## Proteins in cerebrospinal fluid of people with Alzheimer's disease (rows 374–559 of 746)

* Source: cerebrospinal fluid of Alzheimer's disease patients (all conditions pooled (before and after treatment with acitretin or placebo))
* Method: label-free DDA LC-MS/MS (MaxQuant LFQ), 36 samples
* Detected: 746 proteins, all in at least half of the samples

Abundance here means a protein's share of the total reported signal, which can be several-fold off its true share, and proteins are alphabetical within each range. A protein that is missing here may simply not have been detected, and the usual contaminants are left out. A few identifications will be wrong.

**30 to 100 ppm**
ADAMTS1 (A disintegrin and metalloproteinase with thrombospondin motifs 1) [Q9UHI8]; ADGRB2 (Adhesion G protein-coupled receptor B2) [O60241]; ADGRL3 (Adhesion G protein-coupled receptor L3) [Q9HAR2]; ANG (Angiogenin) [P03950]; ATP6AP2 (Renin receptor) [O75787]; AXL (Tyrosine-protein kinase receptor UFO) [P30530]; B3GNT2 (N-acetyllactosaminide beta-1,3-N-acetylglucosaminyltransferase 2) [Q9NY97]; C1RL (Complement C1r subcomponent-like protein) [Q9NZP8]; CADM2 (Cell adhesion molecule 2) [Q8N3J6]; CAMK2B (Calcium/calmodulin-dependent protein kinase type II subunit beta) [Q13554]; CBLN4 (Cerebellin-4) [Q9NTU7]; CDH4 (Cadherin-4) [P55283]; CDH6 (Cadherin-6) [P55285]; CFHR1 (Complement factor H-related protein 1) [Q03591]; CHI3L2 (Chitinase-3-like protein 2) [Q15782]; CLEC11A (C-type lectin domain family 11 member A) [Q9Y240]; COCH (Cochlin) [O43405]; COL3A1 (Collagen alpha-1(III) chain) [P02461].
COTL1 (Coactosin-like protein) [Q14019]; CTBS (Di-N-acetylchitobiase) [Q01459]; CTSF (Cathepsin F) [Q9UBX1]; DNER (Delta and Notch-like epidermal growth factor-related receptor) [Q8NFT8]; EFNB2 (Ephrin-B2) [P52799]; FBN1 (Fibrillin-1) [P35555]; FCGR3A/FCGR3B (Low affinity immunoglobulin gamma Fc region receptor III-A) [P08637]; FETUB (Fetuin-B) [Q9UGM5]; FGFR2 (Fibroblast growth factor receptor 2) [P21802]; FUCA1 (Tissue alpha-L-fucosidase) [P04066]; GAP43 (Neuromodulin) [P17677]; GAS6 (Growth arrest-specific protein 6) [Q14393]; GDI1 (Rab GDP dissociation inhibitor alpha) [P31150]; GGH (Gamma-glutamyl hydrolase) [Q92820]; GNPTG (N-acetylglucosamine-1-phosphotransferase subunit gamma) [Q9UJJ9]; GOLIM4 (Golgi integral membrane protein 4) [O00461]; GPC1 (Glypican-1) [P35052]; GSTP1 (Glutathione S-transferase P) [P09211].
HPR (Haptoglobin-related protein) [P00739]; HTRA1 (Serine protease HTRA1) [Q92743]; HYOU1 (Hypoxia up-regulated protein 1) [Q9Y4L1]; ICAM5 (Intercellular adhesion molecule 5) [Q9UMF0]; ICOSLG (ICOS ligand) [O75144]; IGHA2 (Immunoglobulin heavy constant alpha 2) [P01877]; IGHV3-15 (Immunoglobulin heavy variable 3-15) [A0A0B4J1V0]; IGLL5/IGLC1 (Immunoglobulin lambda-like polypeptide 5) [B9A064]; IGLON5 (IgLON family member 5) [A6NGN9]; INAFM2 (Putative transmembrane protein INAFM2) [P0DMQ5]; KIT (Mast/stem cell growth factor receptor Kit) [P10721]; KLK11 (Kallikrein-11) [Q9UBX7]; LAMP1 (Lysosome-associated membrane glycoprotein 1) [P11279]; LAMP2 (Lysosome-associated membrane glycoprotein 2) [P13473]; LMAN2 (Vesicular integral-membrane protein VIP36) [Q12907]; MAN2A1 (Alpha-mannosidase 2) [Q16706]; MGP (Matrix Gla protein) [P08493]; MMRN2 (Multimerin-2) [Q9H8L6].
NDRG2 (Protein NDRG2) [Q9UN36]; NECTIN1 (Nectin-1) [Q15223]; NLGN2 (Neuroligin-2) [Q8NFZ4]; NPDC1 (Neural proliferation differentiation and control protein 1) [Q9NQX5]; NRN1 (Neuritin) [Q9NPD7]; NTRK2 (BDNF/NT-3 growth factors receptor) [Q16620]; OLFM1 (Noelin) [Q99784]; OLFML3 (Olfactomedin-like protein 3) [Q9NRN5]; PAPLN (Papilin) [O95428]; PCDH17 (Protocadherin-17) [O14917]; PCDH9 (Protocadherin-9) [Q9HC56]; PCDHGC5 (Protocadherin gamma-C5) [Q9Y5F6]; PDIA3 (Protein disulfide-isomerase A3) [P30101]; PIANP (PILR alpha-associated neural protein) [Q8IYJ0]; PLD4 (5'-3' exonuclease PLD4) [Q96BZ4]; PLXDC1 (Plexin domain-containing protein 1) [Q8IUK5]; PODXL2 (Podocalyxin-like protein 2) [Q9NZ53]; PRDX1 (Peroxiredoxin-1) [Q06830].
PROC (Vitamin K-dependent protein C) [P04070]; PROCR (Endothelial protein C receptor) [Q9UNN8]; PRRT3 (Proline-rich transmembrane protein 3) [Q5FWE3]; PTPRD (Receptor-type tyrosine-protein phosphatase delta) [P23468]; PTPRN (Receptor-type tyrosine-protein phosphatase-like N) [Q16849]; RGMB (Repulsive guidance molecule B) [Q6NW40]; ROBO1 (Roundabout homolog 1) [Q9Y6N7]; SEMA4B (Semaphorin-4B) [Q9NPR2]; SERPINA5 (Plasma serine protease inhibitor) [P05154]; SERPINE2 (Glia-derived nexin) [P07093]; SHBG (Sex hormone-binding globulin) [P04278]; SHISA6 (Protein shisa-6) [Q6ZSJ9]; SLITRK3 (SLIT and NTRK-like protein 3) [O94933]; SLITRK4 (SLIT and NTRK-like protein 4) [Q8IW52]; SORCS3 (VPS10 domain-containing receptor SorCS3) [Q9UPU3]; SPOCK3 (Testican-3) [Q9BQ16]; ST6GAL2 (Beta-galactoside alpha-2,6-sialyltransferase 2) [Q96JF0]; TAGLN (Transgelin) [Q01995].
THBS2 (Thrombospondin-2) [P35442]; UBA52/RPS27A/UBB/… (Ubiquitin-ribosomal protein eL40 fusion protein) [P62987].

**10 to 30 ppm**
ACHE (Acetylcholinesterase) [P22303]; ACTN1 (Alpha-actinin-1) [P12814]; ACYP2 (Acylphosphatase-2) [P14621]; ADAM10 (Disintegrin and metalloproteinase domain-containing protein 10) [O14672]; ADGRL1 (Adhesion G protein-coupled receptor L1) [O94910]; ALCAM (CD166 antigen) [Q13740]; ASAH1 (Acid ceramidase) [Q13510]; B3GALNT1 (UDP-GalNAc:beta-1,3-N-acetylgalactosaminyltransferase 1) [O75752]; BCHE (Cholinesterase) [P06276]; CALB1 (Calbindin) [P05937]; CALY (Neuron-specific vesicular protein calcyon) [Q9NYX4]; CAMK2A (Calcium/calmodulin-dependent protein kinase type II subunit alpha) [Q9UQM7]; CCN2 (CCN family member 2) [P29279]; CD109 (CD109 antigen) [Q6YHK3]; CD248 (Endosialin) [Q9HCU0]; CD99 (CD99 antigen) [P14209]; CDH11 (Cadherin-11) [P55287]; CEMIP (Cell migration-inducing and hyaluronan-binding protein) [Q8WUJ3]; CFL1 (Cofilin-1) [P23528]; CHAD (Chondroadherin) [O15335]; CHRD (Chordin) [Q9H2X0]; CLSTN2 (Calsyntenin-2) [Q9H4D0]; CNTFR (Ciliary neurotrophic factor receptor subunit alpha) [P26992]; CNTN3 (Contactin-3) [Q9P232]; CNTN4 (Contactin-4) [Q8IWV2]; CPN1 (Carboxypeptidase N catalytic chain) [P15169]; CSPG4 (Chondroitin sulfate proteoglycan 4) [Q6UVK1].
CST6 (Cystatin-M) [Q15828]; CTSC (Dipeptidyl peptidase 1) [P53634]; CXCL12 (Stromal cell-derived factor 1) [P48061]; CXCL16 (C-X-C motif chemokine 16) [Q9H2A7]; CYTL1 (Cytokine-like protein 1) [Q9NRR1]; DDAH1 (N(G),N(G)-dimethylarginine dimethylaminohydrolase 1) [O94760]; DDR1 (Epithelial discoidin domain-containing receptor 1) [Q08345]; DSC2 (Desmocollin-2) [Q02487]; EFNA1 (Ephrin-A1) [P20827]; EFNA3 (Ephrin-A3) [P52797]; EPHA7 (Ephrin type-A receptor 7) [Q15375]; EPHB6 (Ephrin type-B receptor 6) [O15197]; ERAP1 (Endoplasmic reticulum aminopeptidase 1) [Q9NZ08]; FAM20C (Extracellular serine/threonine protein kinase FAM20C) [Q8IXL6]; FGFR3 (Fibroblast growth factor receptor 3) [P22607]; FSTL3 (Follistatin-related protein 3) [O95633]; GALNT18 (Polypeptide N-acetylgalactosaminyltransferase 18) [Q6P9A2]; GANAB (Neutral alpha-glucosidase AB) [Q14697]; GDF11 (Growth/differentiation factor 11) [O95390]; GOLM2 (Protein GOLM2) [Q6P4E1]; GPLD1 (Phosphatidylinositol-glycan-specific phospholipase D) [P80108]; HGFAC (Hepatocyte growth factor activator serine protease) [Q04756]; HS6ST3 (Heparan-sulfate 6-O-sulfotransferase 3) [Q8IZP7]; IGFBP3 (Insulin-like growth factor-binding protein 3) [P17936]; IGKV4-1 (Immunoglobulin kappa variable 4-1) [P06312]; IGSF21 (Immunoglobulin superfamily member 21) [Q96ID5]; ITIH3 (Inter-alpha-trypsin inhibitor heavy chain H3) [Q06033].
LAIR1 (Leukocyte-associated immunoglobulin-like receptor 1) [Q6GTX8]; LCP1 (Plastin-2) [P13796]; LFNG (Beta-1,3-N-acetylglucosaminyltransferase lunatic fringe) [Q8NES3]; LMAN1 (Protein ERGIC-53) [P49257]; MAN1C1 (Mannosyl-oligosaccharide 1,2-alpha-mannosidase IC) [Q9NR34]; MARCKS (Myristoylated alanine-rich C-kinase substrate) [P29966]; MEGF9 (Multiple epidermal growth factor-like domains protein 9) [Q9H1U4]; MGAT1 (Alpha-1,3-mannosyl-glycoprotein 2-beta-N-acetylglucosaminyltransferase) [P26572]; MOG (Myelin-oligodendrocyte glycoprotein) [Q16653]; MSN (Moesin) [P26038]; MST1 (Hepatocyte growth factor-like protein) [P26927]; NRP1 (Neuropilin-1) [O14786]; OAF (Out at first protein homolog) [Q86UD1]; PCDH8 (Protocadherin-8) [O95206]; PDGFB (Platelet-derived growth factor subunit B) [P01127]; PFN1 (Profilin-1) [P07737]; PGAM1 (Phosphoglycerate mutase 1) [P18669]; PRAP1 (Proline-rich acidic protein 1) [Q96NZ9]; PTN (Pleiotrophin) [P21246]; PTPRS (Receptor-type tyrosine-protein phosphatase S) [Q13332]; PVR (Poliovirus receptor) [P15151]; QSOX2 (Sulfhydryl oxidase 2) [Q6ZRP7]; RTN4RL1 (Reticulon-4 receptor-like 1) [Q86UN2]; SELL (L-selectin) [P14151]; SEMA3B (Semaphorin-3B) [Q13214]; SEMA6A (Semaphorin-6A) [Q9H2E6]; SLC39A10 (Zinc transporter ZIP10) [Q9ULF5].
SLC3A2 (Amino acid transporter heavy chain SLC3A2) [P08195]; SORCS1 (VPS10 domain-containing receptor SorCS1) [Q8WY21]; SORT1 (Sortilin) [Q99523]; TMEM132C (Transmembrane protein 132C) [Q8N3T6]; TMEM132D (Transmembrane protein 132D) [Q14C87]; TNR (Tenascin-R) [Q92752]; TPI1 (Triosephosphate isomerase) [P60174]; TREM2 (Triggering receptor expressed on myeloid cells 2) [Q9NZC2]; UCHL1 (Ubiquitin carboxyl-terminal hydrolase isozyme L1) [P09936]; VSIG4 (V-set and immunoglobulin domain-containing protein 4) [Q9Y279]; VWF (von Willebrand factor) [P04275]; XYLT1 (Xylosyltransferase 1) [Q86Y38]; YWHAE (14-3-3 protein epsilon) [P62258].